== Pseudomonas aeruginosa Transmembrane protein (PA14_56090) ==

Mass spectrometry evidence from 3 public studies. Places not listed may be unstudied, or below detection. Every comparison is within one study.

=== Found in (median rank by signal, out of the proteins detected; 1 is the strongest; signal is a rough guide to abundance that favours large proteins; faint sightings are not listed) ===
* cultured cells: no. 1800 of 3400 (2 studies, 1300 to 2200)

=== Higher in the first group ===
* 3 h vs 1 h of growth — Pseudomonas aeruginosa PA14 liquid cultures — 3.2-fold (n=4)
* 6 h vs 1 h of growth — Pseudomonas aeruginosa PA14 liquid cultures — 4.7-fold (n=4)
* 10 h vs 1 h of growth — Pseudomonas aeruginosa PA14 liquid cultures — 3.9-fold (n=4)